== Danio rerio bfsp2, Beaded filament structural protein 2, phakinin ==

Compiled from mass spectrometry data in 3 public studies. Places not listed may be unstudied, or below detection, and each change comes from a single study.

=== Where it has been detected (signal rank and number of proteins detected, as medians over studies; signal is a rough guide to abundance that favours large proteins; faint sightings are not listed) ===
• eye [#78 of 1700 (2 studies, 68 to 89)]

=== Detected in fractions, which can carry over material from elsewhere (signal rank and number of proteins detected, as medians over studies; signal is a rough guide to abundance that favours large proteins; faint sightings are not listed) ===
• lens, nucleus [#46 of 1500 (1 study)]
• lens, cortex [#51 of 1600 (1 study)]

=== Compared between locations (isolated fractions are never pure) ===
• lens of adult wild-type AB zebrafish | lens nucleus vs lens cortex | 3x higher (n=3)